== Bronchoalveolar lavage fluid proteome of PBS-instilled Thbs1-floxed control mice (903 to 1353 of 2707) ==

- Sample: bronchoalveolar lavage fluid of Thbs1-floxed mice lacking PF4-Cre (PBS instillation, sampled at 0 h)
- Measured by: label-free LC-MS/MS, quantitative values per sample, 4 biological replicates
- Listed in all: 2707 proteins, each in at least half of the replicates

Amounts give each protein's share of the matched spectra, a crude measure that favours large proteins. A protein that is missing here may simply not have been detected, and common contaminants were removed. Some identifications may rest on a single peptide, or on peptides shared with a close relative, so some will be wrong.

- Idh3a Isocitrate dehydrogenase [NAD] subunit alpha, mitochondrial | 170 ppm
- C8g Complement component C8 gamma chain | 170 ppm
- Rpl10 Large ribosomal subunit protein uL16 | 170 ppm
- Sec23a Protein transport protein Sec23A | 170 ppm
- Atp5pb ATP synthase peripheral stalk subunit b, mitochondrial | 170 ppm
- Cgn Cingulin | 170 ppm
- Lman1 Protein ERGIC-53 | 170 ppm
- Rps25 Small ribosomal subunit protein eS25 | 170 ppm
- Msra Mitochondrial peptide methionine sulfoxide reductase | 170 ppm
- Appl2 DCC-interacting protein 13-beta | 170 ppm
- H2-D1 H-2 class I histocompatibility antigen, D-B alpha chain | 170 ppm, detected in 3 of 4
- Myo6 Unconventional myosin-VI | 170 ppm
- Rad23b UV excision repair protein RAD23 homolog B | 170 ppm
- Rsl1d1 Ribosomal L1 domain-containing protein 1 | 170 ppm
- Echs1 Enoyl-CoA hydratase, mitochondrial | 170 ppm
- Lrrc59 Leucine-rich repeat-containing protein 59 | 170 ppm
- Mybbp1a Myb-binding protein 1A | 170 ppm, detected in 3 of 4
- Dcps m7GpppX diphosphatase | 170 ppm
- Ddx17 Probable ATP-dependent RNA helicase DDX17 | 170 ppm, detected in 3 of 4
- Lrba Lipopolysaccharide-responsive and beige-like anchor protein | 170 ppm
- Slk STE20-like serine/threonine-protein kinase | 170 ppm
- Sugt1 Protein SGT1 homolog | 170 ppm
- Stat1 Signal transducer and activator of transcription 1 | 170 ppm
- Thop1 Thimet oligopeptidase | 170 ppm
- Col4a2 Collagen alpha-2(IV) chain | 170 ppm
- Adk Adenosine kinase | 170 ppm
- Pts 6-pyruvoyl tetrahydrobiopterin synthase | 160 ppm
- Rpn2 Dolichyl-diphosphooligosaccharide--protein glycosyltransferase subunit 2 | 160 ppm
- Dctn2 Dynactin subunit 2 | 160 ppm
- Gnas Guanine nucleotide-binding protein G(s) subunit alpha isoforms short | 160 ppm
- Rpl18 Large ribosomal subunit protein eL18 | 160 ppm
- Ppp1r7 Protein phosphatase 1 regulatory subunit 7 | 160 ppm
- Ppcs Phosphopantothenate--cysteine ligase | 160 ppm
- Rab5c Ras-related protein Rab-5C | 160 ppm
- Uba6 Ubiquitin-like modifier-activating enzyme 6 | 160 ppm
- Grhpr Glyoxylate reductase/hydroxypyruvate reductase | 160 ppm
- Hck Tyrosine-protein kinase HCK | 160 ppm
- Tjp2 Tight junction protein 2 | 160 ppm
- Cycs Cytochrome c, somatic | 160 ppm
- Ager Advanced glycosylation end product-specific receptor | 160 ppm
- Maob Amine oxidase [flavin-containing] B | 160 ppm
- Sec22b Vesicle-trafficking protein SEC22b | 160 ppm
- Fh Fumarate hydratase, mitochondrial | 160 ppm
- Cars1 Cysteine--tRNA ligase, cytoplasmic | 160 ppm
- Lamp2 Lysosome-associated membrane glycoprotein 2 | 160 ppm
- Eftud2 116 kDa U5 small nuclear ribonucleoprotein component | 160 ppm
- Casp6 Caspase-6 | 160 ppm
- Psmd4 26S proteasome non-ATPase regulatory subunit 4 | 160 ppm
- Rpl27 Large ribosomal subunit protein eL27 | 160 ppm
- Ces1 Liver carboxylesterase 1 | 160 ppm
- Nap1l4 Nucleosome assembly protein 1-like 4 | 160 ppm
- Eif2s2 Eukaryotic translation initiation factor 2 subunit 2 | 160 ppm
- Cyb5a Cytochrome b5 | 160 ppm
- Psmd6 26S proteasome non-ATPase regulatory subunit 6 | 160 ppm
- Prkcsh Glucosidase 2 subunit beta | 160 ppm
- Gmfb Glia maturation factor beta | 160 ppm
- Rpl12 Large ribosomal subunit protein uL11 | 160 ppm
- Psma2 Proteasome subunit alpha type-2 | 160 ppm
- Gpld1 Phosphatidylinositol-glycan-specific phospholipase D | 160 ppm, detected in 3 of 4
- Apob Apolipoprotein B-100 | 160 ppm, detected in 3 of 4
- Atl3 Atlastin-3 | 160 ppm
- Hnrnpd Heterogeneous nuclear ribonucleoprotein D0 | 160 ppm
- Aldh4a1 Delta-1-pyrroline-5-carboxylate dehydrogenase, mitochondrial | 160 ppm
- Ist1 IST1 homolog | 160 ppm, detected in 3 of 4
- Tpp1 Tripeptidyl-peptidase 1 | 160 ppm
- Ptbp1 Polypyrimidine tract-binding protein 1 | 160 ppm
- B4galnt1 Beta-1,4 N-acetylgalactosaminyltransferase 1 | 160 ppm
- Map4 Microtubule-associated protein 4 | 160 ppm
- Acyp2 Acylphosphatase-2 | 160 ppm
- Psmb8 Proteasome subunit beta type-8 | 160 ppm
- P18528 Ig heavy chain V region 6.96 | 160 ppm
- Acot2 Acyl-coenzyme A thioesterase 2, mitochondrial | 160 ppm, detected in 3 of 4
- Pdlim5 PDZ and LIM domain protein 5 | 160 ppm
- Hnrnph2 Heterogeneous nuclear ribonucleoprotein H2 | 160 ppm
- Ppic Peptidyl-prolyl cis-trans isomerase C | 160 ppm
- Lmnb1 Lamin-B1 | 160 ppm
- Ehd1 EH domain-containing protein 1 | 160 ppm
- Gstk1 Glutathione S-transferase kappa 1 | 160 ppm
- Lactb2 Endoribonuclease LACTB2 | 160 ppm
- Cenpv Centromere protein V | 160 ppm, detected in 3 of 4
- Itpa Inosine triphosphate pyrophosphatase | 160 ppm
- Ube2l3 Ubiquitin-conjugating enzyme E2 L3 | 160 ppm
- Srrm2 Serine/arginine repetitive matrix protein 2 | 160 ppm
- Gpx2 Glutathione peroxidase 2 | 160 ppm
- Ppm1b Protein phosphatase 1B | 160 ppm
- Trap1 Heat shock protein 75 kDa, mitochondrial | 160 ppm
- Rigi Antiviral innate immune response receptor RIG-I | 160 ppm
- Upf1 Regulator of nonsense transcripts 1 | 160 ppm
- Xpo1 Exportin-1 | 160 ppm
- Rock1 Rho-associated protein kinase 1 | 160 ppm
- P2rx4 P2X purinoceptor 4 | 160 ppm
- Appl1 DCC-interacting protein 13-alpha | 160 ppm
- Csf1r Macrophage colony-stimulating factor 1 receptor | 160 ppm
- Gbe1 1,4-alpha-glucan-branching enzyme | 160 ppm
- Chmp2b Charged multivesicular body protein 2b | 160 ppm
- Rpl26 Large ribosomal subunit protein uL24 | 160 ppm
- Pfkfb2 6-phosphofructo-2-kinase/fructose-2,6-bisphosphatase 2 | 160 ppm
- Eif5b Eukaryotic translation initiation factor 5B | 160 ppm
- Rab18 Ras-related protein Rab-18 | 160 ppm
- Rpl10a Large ribosomal subunit protein uL1 | 160 ppm
- Man2c1 Alpha-mannosidase 2C1 | 160 ppm
- Rock2 Rho-associated protein kinase 2 | 160 ppm
- Sfpq Splicing factor, proline- and glutamine-rich | 160 ppm
- Gas6 Growth arrest-specific protein 6 | 160 ppm
- Pafah1b2 Platelet-activating factor acetylhydrolase IB subunit alpha2 | 160 ppm
- Txndc5 Thioredoxin domain-containing protein 5 | 160 ppm
- Rpl30 Large ribosomal subunit protein eL30 | 160 ppm
- Prkar2a cAMP-dependent protein kinase type II-alpha regulatory subunit | 160 ppm
- sp.HBA.HUMAN. | 160 ppm, detected in 3 of 4
- Scarb2 Lysosome membrane protein 2 | 160 ppm
- Mup20 Major urinary protein 20 | 150 ppm, detected in 2 of 4
- Evl Ena/VASP-like protein | 140 ppm
- Klk1b11 Kallikrein 1-related peptidase b11 | 140 ppm
- Usp47 Ubiquitin carboxyl-terminal hydrolase 47 | 140 ppm
- H6pd GDH/6PGL endoplasmic bifunctional protein | 140 ppm
- Psat1 Phosphoserine aminotransferase | 140 ppm
- Src Proto-oncogene tyrosine-protein kinase Src | 140 ppm
- Shmt1 Serine hydroxymethyltransferase, cytosolic | 140 ppm
- Eif3d Eukaryotic translation initiation factor 3 subunit D | 140 ppm
- Tbcel Tubulin-specific chaperone cofactor E-like protein | 140 ppm
- Lbp Lipopolysaccharide-binding protein | 140 ppm
- Isoc1 Isochorismatase domain-containing protein 1 | 140 ppm
- Ube2n Ubiquitin-conjugating enzyme E2 N | 140 ppm
- Pafah1b1 Platelet-activating factor acetylhydrolase IB subunit beta | 140 ppm
- Hadh Hydroxyacyl-coenzyme A dehydrogenase, mitochondrial | 140 ppm
- P01644 Ig kappa chain V-V region HP R16.7 | 140 ppm
- Fah Fumarylacetoacetase | 140 ppm
- Cnn2 Calponin-2 | 140 ppm
- Mup4 Major urinary protein 4 | 140 ppm
- Prkcd Protein kinase C delta type | 140 ppm
- Cs Citrate synthase, mitochondrial | 140 ppm
- Pdhb Pyruvate dehydrogenase E1 component subunit beta, mitochondrial | 140 ppm
- Cd5l CD5 antigen-like | 140 ppm
- Psmb6 Proteasome subunit beta type-6 | 140 ppm
- Rbbp7 Histone-binding protein RBBP7 | 140 ppm
- Rps5 Small ribosomal subunit protein uS7 | 140 ppm
- Atp1b1 Sodium/potassium-transporting ATPase subunit beta-1 | 140 ppm
- Gnaq Guanine nucleotide-binding protein G(q) subunit alpha | 140 ppm
- Macroh2a1 Core histone macro-H2A.1 | 140 ppm
- Psmc3 26S proteasome regulatory subunit 6A | 140 ppm
- Pdcd6 Programmed cell death protein 6 | 140 ppm
- Bin2 Bridging integrator 2 | 140 ppm
- Ambp Protein AMBP | 140 ppm
- Farsb Phenylalanine--tRNA ligase beta subunit | 140 ppm
- Rab5a Ras-related protein Rab-5A | 140 ppm
- Snx6 Sorting nexin-6 | 140 ppm
- Rpl9 Large ribosomal subunit protein uL6 | 140 ppm
- Etf1 Eukaryotic peptide chain release factor subunit 1 | 140 ppm
- Gps1 COP9 signalosome complex subunit 1 | 140 ppm
- S100a6 Protein S100-A6 | 140 ppm
- Copg1 Coatomer subunit gamma-1 | 140 ppm
- Spp1 Osteopontin | 140 ppm
- Arpc3 Actin-related protein 2/3 complex subunit 3 | 140 ppm
- Rplp2 Large ribosomal subunit protein P2 | 140 ppm
- Man1a1 Mannosyl-oligosaccharide 1,2-alpha-mannosidase IA | 140 ppm
- sp.TRFL.HUMAN. | 140 ppm, detected in 3 of 4
- Slc25a3 Solute carrier family 25 member 3 | 140 ppm
- Wbp2 WW domain-binding protein 2 | 140 ppm
- Esyt1 Extended synaptotagmin-1 | 140 ppm
- Cd2ap CD2-associated protein | 140 ppm
- Hsd17b11 Estradiol 17-beta-dehydrogenase 11 | 140 ppm
- Nploc4 Nuclear protein localization protein 4 homolog | 140 ppm
- Camk2d Calcium/calmodulin-dependent protein kinase type II subunit delta | 140 ppm
- Tmed10 Transmembrane emp24 domain-containing protein 10 | 140 ppm
- Tomm34 Mitochondrial import receptor subunit TOM34 | 140 ppm
- Gsdmd Gasdermin-D | 140 ppm
- Qdpr Dihydropteridine reductase | 140 ppm
- Nit2 Omega-amidase NIT2 | 140 ppm
- Ptk7 Inactive tyrosine-protein kinase 7 | 140 ppm
- Pgrmc2 Membrane-associated progesterone receptor component 2 | 140 ppm
- Igkv5-48 Immunoglobulin kappa variable 5-48 | 140 ppm
- Usp4 Ubiquitin carboxyl-terminal hydrolase 4 | 140 ppm
- Hexb Beta-hexosaminidase subunit beta | 140 ppm
- Ccs Copper chaperone for superoxide dismutase | 140 ppm
- Rps17 Small ribosomal subunit protein eS17 | 140 ppm
- Ube2m NEDD8-conjugating enzyme Ubc12 | 140 ppm
- Clec3b Tetranectin | 140 ppm, detected in 3 of 4
- Eif5 Eukaryotic translation initiation factor 5 | 140 ppm
- Cul5 Cullin-5 | 140 ppm
- Rab11b Ras-related protein Rab-11B | 140 ppm
- Gmppa Mannose-1-phosphate guanylyltransferase regulatory subunit alpha | 140 ppm
- Psmb2 Proteasome subunit beta type-2 | 140 ppm
- Ddx1 ATP-dependent RNA helicase DDX1 | 140 ppm
- Gnpda1 Glucosamine-6-phosphate deaminase 1 | 140 ppm
- Tes Testin | 140 ppm
- Acadm Medium-chain specific acyl-CoA dehydrogenase, mitochondrial | 140 ppm
- Pura Transcriptional activator protein Pur-alpha | 140 ppm
- Ehd4 EH domain-containing protein 4 | 140 ppm
- Prkacb cAMP-dependent protein kinase catalytic subunit beta | 140 ppm
- Psmb7 Proteasome subunit beta type-7 | 140 ppm
- Cse1l Exportin-2 | 140 ppm
- Sucla2 Succinate--CoA ligase [ADP-forming] subunit beta, mitochondrial | 140 ppm
- Map2k2 Dual specificity mitogen-activated protein kinase kinase 2 | 140 ppm, detected in 3 of 4
- Txndc17 Thioredoxin domain-containing protein 17 | 140 ppm
- Rpl15 Large ribosomal subunit protein eL15 | 140 ppm
- Tjp1 Tight junction protein 1 | 140 ppm
- Cadm1 Cell adhesion molecule 1 | 140 ppm
- Pdxdc1 Pyridoxal-dependent decarboxylase domain-containing protein 1 | 140 ppm
- Fam3c Protein FAM3C | 140 ppm
- Rpl35 Large ribosomal subunit protein uL29 | 140 ppm
- Vapa Vesicle-associated membrane protein-associated protein A | 140 ppm
- Gatd3 Glutamine amidotransferase-like class 1 domain-containing protein 3, mitochondrial | 140 ppm
- Cacybp Calcyclin-binding protein | 140 ppm
- Rac2 Ras-related C3 botulinum toxin substrate 2 | 140 ppm, detected in 2 of 4
- Etfa Electron transfer flavoprotein subunit alpha, mitochondrial | 130 ppm
- Sarg Specifically androgen-regulated gene protein | 130 ppm
- Ptgr2 Prostaglandin reductase 2 | 130 ppm
- Hmgb2 High mobility group protein B2 | 130 ppm
- Gpd2 Glycerol-3-phosphate dehydrogenase, mitochondrial | 130 ppm
- Ddah2 Putative hydrolase DDAH2 | 130 ppm
- Set Protein SET | 130 ppm
- Syncrip Heterogeneous nuclear ribonucleoprotein Q | 130 ppm
- Pcca Propionyl-CoA carboxylase alpha chain, mitochondrial | 130 ppm
- Renbp N-acylglucosamine 2-epimerase | 130 ppm
- Ggh Gamma-glutamyl hydrolase | 130 ppm
- Aspscr1 Tether containing UBX domain for GLUT4 | 130 ppm
- Fubp1 Far upstream element-binding protein 1 | 130 ppm, detected in 3 of 4
- Ptprc Receptor-type tyrosine-protein phosphatase C | 130 ppm
- Nmt1 Glycylpeptide N-tetradecanoyltransferase 1 | 130 ppm
- Cops4 COP9 signalosome complex subunit 4 | 130 ppm
- Cops2 COP9 signalosome complex subunit 2 | 130 ppm
- Scp2 Sterol carrier protein 2 | 130 ppm
- Dhdh Trans-1,2-dihydrobenzene-1,2-diol dehydrogenase | 130 ppm
- Kars1 Lysine--tRNA ligase | 130 ppm
- Hm13 Signal peptide peptidase | 130 ppm
- Ddx39b Spliceosome RNA helicase Ddx39b | 130 ppm
- Cd44 CD44 antigen | 130 ppm
- Purb Transcriptional regulator protein Pur-beta | 130 ppm
- Nectin2 Nectin-2 | 130 ppm
- Igkv9-120 Immunoglobulin kappa chain variable 9-120 | 130 ppm, detected in 3 of 4
- Eif3i Eukaryotic translation initiation factor 3 subunit I | 130 ppm
- Rpl14 Large ribosomal subunit protein eL14 | 130 ppm
- Cavin1 Caveolae-associated protein 1 | 130 ppm, detected in 3 of 4
- Scrn1 Secernin-1 | 130 ppm
- Cpn2 Carboxypeptidase N subunit 2 | 130 ppm
- Rpl28 Large ribosomal subunit protein eL28 | 130 ppm
- Actr1a Alpha-centractin | 130 ppm
- Dnajc3 DnaJ homolog subfamily C member 3 | 130 ppm
- Hdgf Hepatoma-derived growth factor | 130 ppm
- Nt5c 5'(3')-deoxyribonucleotidase, cytosolic type | 130 ppm
- Rab3d Ras-related protein Rab-3D | 130 ppm
- Hmgn2 Non-histone chromosomal protein HMG-17 | 130 ppm
- Arl3 ADP-ribosylation factor-like protein 3 | 130 ppm
- Gnl1 Guanine nucleotide-binding protein-like 1 | 130 ppm
- Spon1 Spondin-1 | 130 ppm
- Mapk12 Mitogen-activated protein kinase 12 | 130 ppm
- Rpl27a Large ribosomal subunit protein uL15 | 130 ppm
- Tpm4 Tropomyosin alpha-4 chain | 130 ppm
- Septin9 Septin-9 | 130 ppm
- Rpl31 Large ribosomal subunit protein eL31 | 130 ppm
- Ckap4 Cytoskeleton-associated protein 4 | 130 ppm
- Elavl1 ELAV-like protein 1 | 130 ppm
- Igf2r Cation-independent mannose-6-phosphate receptor | 130 ppm, detected in 3 of 4
- Sec13 Protein SEC13 homolog | 130 ppm
- Septin2 Septin-2 | 130 ppm
- Sae1 SUMO-activating enzyme subunit 1 | 130 ppm
- Thbs3 Thrombospondin-3 | 130 ppm
- Mat1a S-adenosylmethionine synthase isoform type-1 | 130 ppm
- Coasy Bifunctional coenzyme A synthase | 130 ppm
- Rpl8 Large ribosomal subunit protein uL2 | 130 ppm
- P01638 Ig kappa chain V-V region L6 | 130 ppm
- Hspg2 Basement membrane-specific heparan sulfate proteoglycan core protein | 130 ppm
- Ivd Isovaleryl-CoA dehydrogenase, mitochondrial | 130 ppm
- Dnajb11 DnaJ homolog subfamily B member 11 | 130 ppm
- C1ra Complement C1r-A subcomponent | 130 ppm
- Psmb10 Proteasome subunit beta type-10 | 130 ppm
- Plxnb2 Plexin-B2 | 130 ppm
- Hnrnpl Heterogeneous nuclear ribonucleoprotein L | 130 ppm
- Ppp5c Serine/threonine-protein phosphatase 5 | 130 ppm
- Eif3e Eukaryotic translation initiation factor 3 subunit E | 130 ppm
- P18525 Ig heavy chain V region 5-84 | 130 ppm
- Hint1 Adenosine 5'-monophosphoramidase HINT1 | 130 ppm
- Psmc1 26S proteasome regulatory subunit 4 | 130 ppm
- Dync1li1 Cytoplasmic dynein 1 light intermediate chain 1 | 130 ppm
- Flii Protein flightless-1 homolog | 130 ppm
- Abr Active breakpoint cluster region-related protein | 130 ppm
- Mydgf Myeloid-derived growth factor | 130 ppm
- Pkp1 Plakophilin-1 | 130 ppm
- Iars1 Isoleucine--tRNA ligase, cytoplasmic | 130 ppm
- Twf1 Twinfilin-1 | 130 ppm
- Pla2g15 Lysosomal phospholipase A and acyltransferase | 130 ppm
- Cops3 COP9 signalosome complex subunit 3 | 130 ppm
- Sort1 Sortilin | 130 ppm
- Ccl6 C-C motif chemokine 6 | 130 ppm
- Pglyrp2 N-acetylmuramoyl-L-alanine amidase | 130 ppm
- Ugdh UDP-glucose 6-dehydrogenase | 130 ppm
- Ap2a1 AP-2 complex subunit alpha-1 | 130 ppm
- Baiap2 BAR/IMD domain-containing adapter protein 2 | 130 ppm
- Thbs1 Thrombospondin-1 | 130 ppm
- Sirpa Tyrosine-protein phosphatase non-receptor type substrate 1 | 130 ppm
- Galm Galactose mutarotase | 130 ppm
- Plcb3 1-phosphatidylinositol 4,5-bisphosphate phosphodiesterase beta-3 | 130 ppm
- Mpi Mannose-6-phosphate isomerase | 130 ppm, detected in 3 of 4
- Gyg1 Glycogenin-1 | 130 ppm
- Atad2 ATPase family AAA domain-containing protein 2 | 130 ppm, detected in 3 of 4
- Ubxn1 UBX domain-containing protein 1 | 130 ppm
- Arrb1 Beta-arrestin-1 | 130 ppm, detected in 3 of 4
- Chmp1b2 Charged multivesicular body protein 1B2 | 130 ppm
- Ctnnd1 Catenin delta-1 | 130 ppm
- Sec61a1 Protein transport protein Sec61 subunit alpha isoform 1 | 130 ppm
- Agr2 Anterior gradient protein 2 homolog | 130 ppm
- Hmbs Porphobilinogen deaminase | 130 ppm
- Tsg101 Tumor susceptibility gene 101 protein | 130 ppm
- Napa Alpha-soluble NSF attachment protein | 130 ppm
- Hibch 3-hydroxyisobutyryl-CoA hydrolase, mitochondrial | 130 ppm
- Ptpa Serine/threonine-protein phosphatase 2A activator | 130 ppm
- Chmp4b Charged multivesicular body protein 4b | 130 ppm
- Atp6v1e1 V-type proton ATPase subunit E 1 | 130 ppm
- Fus RNA-binding protein FUS | 130 ppm
- Fabp1 Fatty acid-binding protein, liver | 130 ppm
- Oxsr1 Serine/threonine-protein kinase OSR1 | 130 ppm
- Dlst Dihydrolipoyllysine-residue succinyltransferase component of 2-oxoglutarate dehydrogenase complex, mitochondrial | 130 ppm
- Ruvbl2 RuvB-like 2 | 130 ppm
- Ddost Dolichyl-diphosphooligosaccharide--protein glycosyltransferase 48 kDa subunit | 130 ppm
- Asph Aspartyl/asparaginyl beta-hydroxylase | 130 ppm
- Atp2a1 Sarcoplasmic/endoplasmic reticulum calcium ATPase 1 | 130 ppm, detected in 2 of 4
- Gnai3 Guanine nucleotide-binding protein G(i) subunit alpha-3 | 110 ppm, detected in 3 of 4
- Cd200 OX-2 membrane glycoprotein | 110 ppm
- Chad Chondroadherin | 110 ppm
- Galns N-acetylgalactosamine-6-sulfatase | 110 ppm
- Aldh16a1 Aldehyde dehydrogenase family 16 member A1 | 110 ppm
- Atp5f1c ATP synthase F(1) complex subunit gamma, mitochondrial | 110 ppm
- P01843 Ig lambda-1 chain C region | 110 ppm
- Rpl11 Large ribosomal subunit protein uL5 | 110 ppm
- Hykk Hydroxylysine kinase | 110 ppm
- Prcp Lysosomal Pro-X carboxypeptidase | 110 ppm
- Itgal Integrin alpha-L | 110 ppm
- Dnaja1 DnaJ homolog subfamily A member 1 | 110 ppm, detected in 3 of 4
- C4bpa C4b-binding protein | 110 ppm
- Xpnpep1 Xaa-Pro aminopeptidase 1 | 110 ppm, detected in 3 of 4
- Igfbp2 Insulin-like growth factor-binding protein 2 | 110 ppm
- Cfl2 Cofilin-2 | 110 ppm
- Ankrd44 Serine/threonine-protein phosphatase 6 regulatory ankyrin repeat subunit B | 110 ppm, detected in 3 of 4
- Eif3g Eukaryotic translation initiation factor 3 subunit G | 110 ppm
- Dnm1l Dynamin-1-like protein | 110 ppm
- Snx1 Sorting nexin-1 | 110 ppm, detected in 3 of 4
- Nceh1 Neutral cholesterol ester hydrolase 1 | 110 ppm
- Tnpo1 Transportin-1 | 110 ppm
- Map2k3 Dual specificity mitogen-activated protein kinase kinase 3 | 110 ppm
- Hdhd2 Haloacid dehalogenase-like hydrolase domain-containing protein 2 | 110 ppm
- Pafah1b3 Platelet-activating factor acetylhydrolase IB subunit alpha1 | 110 ppm
- Fn3krp Ketosamine-3-kinase | 110 ppm
- Rab12 Ras-related protein Rab-12 | 110 ppm
- Dpep2 Dipeptidase 2 | 110 ppm
- S100a11 Protein S100-A11 | 110 ppm
- Ndufs1 NADH-ubiquinone oxidoreductase 75 kDa subunit, mitochondrial | 110 ppm
- Psmc5 26S proteasome regulatory subunit 8 | 110 ppm
- Fgf1 Fibroblast growth factor 1 | 110 ppm
- Gfus GDP-L-fucose synthase | 110 ppm
- Gmps GMP synthase [glutamine-hydrolyzing] | 110 ppm
- Mccc2 Methylcrotonoyl-CoA carboxylase beta chain, mitochondrial | 110 ppm
- Zyx Zyxin | 110 ppm
- Tg Thyroglobulin | 110 ppm
- Ube2k Ubiquitin-conjugating enzyme E2 K | 110 ppm
- Mccc1 Methylcrotonoyl-CoA carboxylase subunit alpha, mitochondrial | 110 ppm
- Eif3l Eukaryotic translation initiation factor 3 subunit L | 110 ppm
- Mapk14 Mitogen-activated protein kinase 14 | 110 ppm
- Mars1 Methionine--tRNA ligase, cytoplasmic | 110 ppm
- Nif3l1 NIF3-like protein 1 | 110 ppm
- Spint1 Kunitz-type protease inhibitor 1 | 110 ppm
- Srp68 Signal recognition particle subunit SRP68 | 110 ppm
- Mbnl1 Muscleblind-like protein 1 | 110 ppm
- Syk Tyrosine-protein kinase SYK | 110 ppm
- P01630 Ig kappa chain V-II region 7S34.1 | 110 ppm
- Prkaa1 5'-AMP-activated protein kinase catalytic subunit alpha-1 | 110 ppm
- Rps20 Small ribosomal subunit protein uS10 | 110 ppm
- Lztfl1 Leucine zipper transcription factor-like protein 1 | 110 ppm
- Rpl19 Large ribosomal subunit protein eL19 | 110 ppm
- Nt5c3b 7-methylguanosine phosphate-specific 5'-nucleotidase | 110 ppm
- Tbca Tubulin-specific chaperone A | 110 ppm
- Phb1 Prohibitin 1 | 110 ppm
- Mylk Myosin light chain kinase, smooth muscle | 110 ppm, detected in 3 of 4
- Mb Myoglobin | 110 ppm, detected in 3 of 4
- Nudt12 NAD-capped RNA hydrolase NUDT12 | 110 ppm
- Glrx3 Glutaredoxin-3 | 110 ppm
- Mapkapk2 MAP kinase-activated protein kinase 2 | 110 ppm, detected in 3 of 4
- Prkca Protein kinase C alpha type | 110 ppm
- Ppp2r2a Serine/threonine-protein phosphatase 2A 55 kDa regulatory subunit B alpha isoform | 110 ppm
- Tbcb Tubulin-folding cofactor B | 110 ppm
- Rab7a Ras-related protein Rab-7a | 110 ppm
- H2-K1 H-2 class I histocompatibility antigen, K-B alpha chain | 110 ppm
- Fermt3 Fermitin family homolog 3 | 110 ppm
- Vnn1 Pantetheinase | 110 ppm
- Arfgap3 ADP-ribosylation factor GTPase-activating protein 3 | 110 ppm
- Psmd13 26S proteasome non-ATPase regulatory subunit 13 | 110 ppm
- Rps7 Small ribosomal subunit protein eS7 | 110 ppm
- H2az2 Histone H2A.V | 110 ppm
- Scrn3 Secernin-3 | 110 ppm
- Mapre3 Microtubule-associated protein RP/EB family member 3 | 110 ppm
- Lamp1 Lysosome-associated membrane glycoprotein 1 | 110 ppm
- Pnpo Pyridoxine-5'-phosphate oxidase | 110 ppm
- Rab6a Ras-related protein Rab-6A | 110 ppm, detected in 3 of 4
- B4galt1 Beta-1,4-galactosyltransferase 1 | 110 ppm, detected in 3 of 4
- Snx12 Sorting nexin-12 | 110 ppm
- Tcea1 Transcription elongation factor A protein 1 | 110 ppm
- Usp15 Ubiquitin carboxyl-terminal hydrolase 15 | 110 ppm
- Pald1 Paladin | 110 ppm
- Sqor Sulfide:quinone oxidoreductase, mitochondrial | 110 ppm
- Ipo7 Importin-7 | 110 ppm
- Mapre1 Microtubule-associated protein RP/EB family member 1 | 110 ppm
- Eif3m Eukaryotic translation initiation factor 3 subunit M | 110 ppm
- Rps12 Small ribosomal subunit protein eS12 | 110 ppm
- Lyn Tyrosine-protein kinase Lyn | 110 ppm, detected in 3 of 4
- Ftsj3 pre-rRNA 2'-O-ribose RNA methyltransferase FTSJ3 | 110 ppm, detected in 3 of 4
- Nop58 Nucleolar protein 58 | 110 ppm
- Tsnax Translin-associated protein X | 110 ppm
- Huwe1 E3 ubiquitin-protein ligase HUWE1 | 110 ppm
- Arhgef1 Rho guanine nucleotide exchange factor 1 | 110 ppm, detected in 3 of 4
- Uso1 General vesicular transport factor p115 | 110 ppm
- A2m Alpha-2-macroglobulin-P | 110 ppm, detected in 2 of 4
- Rsph4a Radial spoke head protein 4 homolog A | 96 ppm
- Inpp5b Type II inositol 1,4,5-trisphosphate 5-phosphatase | 96 ppm
- M6pr Cation-dependent mannose-6-phosphate receptor | 96 ppm
- Rcc2 Protein RCC2 | 96 ppm
- Nfkb1 Nuclear factor NF-kappa-B p105 subunit | 96 ppm
- Psmc4 26S proteasome regulatory subunit 6B | 96 ppm
- G3bp1 Ras GTPase-activating protein-binding protein 1 | 96 ppm
- Aifm1 Apoptosis-inducing factor 1, mitochondrial | 96 ppm
- Pdha1 Pyruvate dehydrogenase E1 component subunit alpha, somatic form, mitochondrial | 96 ppm
- Tardbp TAR DNA-binding protein 43 | 96 ppm
- Lars1 Leucine--tRNA ligase, cytoplasmic | 96 ppm
- Suclg1 Succinate--CoA ligase [ADP/GDP-forming] subunit alpha, mitochondrial | 96 ppm
- Ppp6c Serine/threonine-protein phosphatase 6 catalytic subunit | 96 ppm
- Rabggta Geranylgeranyl transferase type-2 subunit alpha | 96 ppm
- C1qb Complement C1q subcomponent subunit B | 96 ppm
- Lxn Latexin | 96 ppm
- Farsa Phenylalanine--tRNA ligase alpha subunit | 96 ppm
- Casp3 Caspase-3 | 96 ppm
- Glg1 Golgi apparatus protein 1 | 96 ppm
- Dync2h1 Cytoplasmic dynein 2 heavy chain 1 | 96 ppm, detected in 3 of 4
- Csde1 Cold shock domain-containing protein E1 | 96 ppm
- Myo1d Unconventional myosin-Id | 96 ppm
- Selenop Selenoprotein P | 96 ppm
- Cisd1 CDGSH iron-sulfur domain-containing protein 1 | 96 ppm
- H3c2 Histone H3.2 | 96 ppm
- Kdsr 3-ketodihydrosphingosine reductase | 96 ppm
- Rps28 Small ribosomal subunit protein eS28 | 96 ppm
- Strap Serine-threonine kinase receptor-associated protein | 96 ppm
- Mbl1 Mannose-binding protein A | 96 ppm
- Obp2a Odorant-binding protein 2a | 96 ppm, detected in 3 of 4
- Manba Beta-mannosidase | 96 ppm
- Wdr46 WD repeat-containing protein 46 | 96 ppm, detected in 3 of 4
- Rps23 Small ribosomal subunit protein uS12 | 95 ppm
- Ube2z Ubiquitin-conjugating enzyme E2 Z | 95 ppm
- Vps4b Vacuolar protein sorting-associated protein 4B | 95 ppm
- Stt3a Dolichyl-diphosphooligosaccharide--protein glycosyltransferase subunit STT3A | 95 ppm
- Vps26a Vacuolar protein sorting-associated protein 26A | 95 ppm
- Gphn Gephyrin | 95 ppm
- Postn Periostin | 95 ppm
- Ace2 Angiotensin-converting enzyme 2 | 95 ppm
- Bpifa2 BPI fold-containing family A member 2 | 95 ppm